**Fatty acids and bile acids in liver of male Wistar rats on a control AIN-93G diet, LC-MS negative mode**

Livers from male Wistar rats on a purified AIN-93G diet for four weeks were extracted and analysed by reversed-phase liquid chromatography–time-of-flight mass spectrometry in negative ion mode. This mode suits free fatty acids, conjugated bile acids and sulfated sterols.

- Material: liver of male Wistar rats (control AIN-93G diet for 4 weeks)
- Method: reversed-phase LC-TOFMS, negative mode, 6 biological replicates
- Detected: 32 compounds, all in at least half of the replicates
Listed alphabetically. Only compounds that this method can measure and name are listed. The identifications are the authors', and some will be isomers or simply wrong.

| name | found in |
| --- | --- |
| Arachidic acid | 6/6 |
| Arachidonic acid | 6/6 |
| Behenic acid | 3/6 |
| Cholesterol sulfate | 6/6 |
| Erucic acid | 4/6 |
| FA 14:3 | 6/6 |
| FA 18:3 | 6/6 |
| FA 20:2 | 6/6 |
| FA 22:4 | 6/6 |
| FA 24:1 | 6/6 |
| FA 24:4 | 5/6 |
| FA 24:5 | 6/6 |
| Glycochenodeoxycholic acid | 6/6 |
| Glycocholic acid | 6/6 |
| Glycodeoxycholic acid | 6/6 |
| Glycoursodeoxycholic acid | 4/6 |
| Gondoic acid | 6/6 |
| Lauric acid | 3/6 |
| Lignoceric acid | 5/6 |
| Linoleic acid | 6/6 |
| LPA 14:0 | 5/6 |
| Myristic acid | 6/6 |
| Oleic acid | 6/6 |
| Palmitic acid | 6/6 |
| Palmitoleic acid | 6/6 |
| Pentadecanoic acid | 5/6 |
| Stearic acid | 6/6 |
| Taurochenodeoxycholic acid | 6/6 |
| Taurocholic acid | 6/6 |
| Taurodeoxycholic acid | 6/6 |
| Taurolithocholic acid | 6/6 |
| Tauroursodeoxycholic acid | 6/6 |

The list is dominated by free fatty acids from C12 to C24, including the essential linoleic acid and its derivative arachidonic acid, together with taurine- and glycine-conjugated bile acids. Rats conjugate bile acids largely with taurine, and several tauro-conjugates such as taurocholic acid appear here.